# GLCNAC1PUT2 (UDP-N-acetylglucosamine diphosphorylase 2), Arabidopsis thaliana [O64765]

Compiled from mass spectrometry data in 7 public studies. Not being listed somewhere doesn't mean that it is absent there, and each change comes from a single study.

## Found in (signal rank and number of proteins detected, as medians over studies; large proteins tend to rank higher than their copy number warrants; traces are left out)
cell suspension culture — no. 2600 of 4800 (1 study)
shoot — no. 3100 of 6100 (2 studies, 2900 to 3300)
seedling — no. 3400 of 5600 (2 studies, 3200 to 3700)
root — no. 3900 of 6600 (3 studies, 2700 to 4000)

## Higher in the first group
Arabidopsis thaliana Col-0 plants | nitrogen starvation vs control with nitrogen | 2.2x (n=4)
Arabidopsis thaliana plants | nitrogen starvation vs control with nitrogen, in atg7 knockout | 4.7x (n=4)
Arabidopsis thaliana plants | nitrogen starvation vs control with nitrogen, in atg8 nine-gene mutant | 4.6x (n=4)

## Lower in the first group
whole seedlings of Arabidopsis thaliana Col-0 grown 3 days in the dark | 24 h white light vs 0 h (etiolated) | 1.6x (n=3)
whole seedlings of Arabidopsis thaliana Col-0 grown 3 days in the dark | 72 h white light vs 0 h (etiolated) | 2.1x (n=3)
whole seedlings of Arabidopsis thaliana Col-0 grown 3 days in the dark | 96 h white light vs 0 h (etiolated) | 2.5x (n=3)
Arabidopsis thaliana cell suspension cultures | light-grown vs dark-grown | 1.8x (n=4)